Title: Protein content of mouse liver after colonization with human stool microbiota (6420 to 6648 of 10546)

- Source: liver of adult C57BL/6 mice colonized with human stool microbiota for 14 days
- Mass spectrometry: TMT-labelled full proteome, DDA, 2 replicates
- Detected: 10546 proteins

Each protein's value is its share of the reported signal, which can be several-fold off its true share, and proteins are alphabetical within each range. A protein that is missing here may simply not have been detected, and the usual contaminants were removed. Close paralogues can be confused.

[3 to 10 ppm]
- Aatf
- Abhd4
- Abhd5
- Abtb2
- Adcy1
- Afap1
- Ahsp
- Aif1l
- Aldh3b1
- Alg8
- Amigo1
- Ap3s2
- Apcs
- Arhgap6
- Arl8b
- Armcx2
- Armcx3
- Arxes1
- Axl
- Bbs2
- Bloc1s3
- Blzf1
- Brix1
- Btbd2
- Bud31
- Ca4
- Cacnb1
- Cacng2
- Cdc123
- Cep131
- Cfhr1
- Chd1l
- Chn2
- Clcn4
- Clec2d
- Cmc2
- Coch
- Crtac1
- Crtc2
- Ctdsp1
- Ctsc
- Cybc1
- Dbr1
- Dcaf6
- Dchs1
- Ddx28
- Ddx51
- Ddx52
- Ddx54
- Def8
- Dhrsx
- Dhx40
- Dipk1a
- Dnmbp
- Dpy30
- Dstyk
- Dut
- Dvl3
- Eif5a2
- Emc4
- Emg1
- Eml5
- Epdr1
- Ephb4
- Etv6
- Exosc8
- Extl3
- Fbln5
- Fbxl15
- Fbxl16
- Fbxl8
- Fbxo31
- Fbxo7
- Fbxw5
- Fermt1
- Fgd5
- Filip1l
- Fmod
- Foxp1
- Galnt3
- Gas2l1
- Gbp1
- Gfra2
- Glod5
- Gmeb1
- Grip2
- Heatr6
- Hsd3b4
- Hycc1
- Ifrd2
- Ift172
- Igsf3
- Ikbip
- Ing4
- Irak2
- Jakmip2
- Jchain
- Jmjd6
- Kcna4
- Kcnip4
- Kics2
- Kif21b
- Kin
- Lats1
- Limk2
- Lmod1
- Lxn
- Lztr1
- Mcrs1
- Med4
- Mettl2
- Mnat1
- Mob4
- Mrpl34
- Mrtfa
- Mta3
- Nbr1
- Ndufa11
- Nenf
- Nme6
- Nom1
- Nphp1
- Nras
- Nt5c1a
- Ntan1
- Nudt16l1
- Nudt4
- Ogfod2
- P2rx4
- Pcdhgc3
- Pcnx3
- Pex39
- Pglyrp2
- Phlpp1
- Pi4k2b
- Pigb
- Pitpnm3
- Pja2
- Plxdc2
- Polr1c
- Ppbp
- Prkci
- Prom2
- Proser2
- Prpf18
- Ptpn21
- Ptprb
- Pyhin1
- Q8BN57 – Protein C3orf33 homolog
- Qsox2
- Rab27b
- Rab2b
- Rab3il1
- Rabif
- Rad54l2
- Rarres2
- Rfc3
- Rgl2
- Rgs9
- Rhbdf1
- Rit2
- Rnpepl1
- Rpp40
- Rybp
- S100a16
- Senp8
- Serac1
- Sh3bp4
- Shisa6
- Shprh
- Slc20a1
- Slc25a33
- Slc2a1
- Slc30a5
- Slc43a1
- Slc6a12
- Slc6a5
- Slc7a14
- Slc7a5
- Slit2
- Slu7
- Smg5
- Smim8
- Smoc1
- Smpd3
- Snx16
- Snx8
- Sox5
- Supt4h1a
- Syf2
- Sytl4
- Tbc1d16
- Tdrp
- Tent4b
- Tesk2
- Thsd7a
- Tmed3
- Tmem106b
- Tmem132e
- Tmem163
- Tmem168
- Tmem254
- Tmem53
- Tmem70
- Tmem9b
- Tnip1
- Tph2
- Trim46
- Trp53i11
- Tsc22d4
- Tsen34
- Tyw5
- Usp2
- Uxs1
- Vav3
- Vma21
- Wdr35
- Wdr55
- Wdr72
- Yipf6
- Zbtb7b
- Zc3h7a
- Zeb2
- Zfp36l1
- Zfp512b
- Zhx1
- Znf330
- Znf385a
- Znrd2